# LOC103652724 – Benzoxazinone synthesis3, Zea mays

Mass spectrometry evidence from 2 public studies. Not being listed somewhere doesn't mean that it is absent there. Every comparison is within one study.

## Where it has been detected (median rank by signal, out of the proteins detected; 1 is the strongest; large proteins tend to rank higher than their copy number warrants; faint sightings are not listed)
  leaf: no. 500 of 1500 (1 study)
  root: no. 520 of 1200 (1 study)

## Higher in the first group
  leaves of popcorn maize seedlings of the osmotic-sensitive inbred line 1877-3 | PEG osmotic stress vs control in sensitive line | 3.2× (n=3)

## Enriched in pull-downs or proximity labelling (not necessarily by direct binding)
  streptavidin pull-downs from shoot apices of maize plants treated with biotin vs streptavidin pull-downs from shoot apices of maize non-transgenic plants treated with biotin | FEA3-TurboID pull-down vs non-transgenic pull-down | quantified only in FEA3-Turbo (n=3)
  streptavidin pull-downs from shoot apices of maize plants treated with biotin vs streptavidin pull-downs from shoot apices of maize non-transgenic plants treated with biotin | BAM1D-TurboID pull-down vs non-transgenic pull-down | quantified only in BAM1D-Turbo (n=3)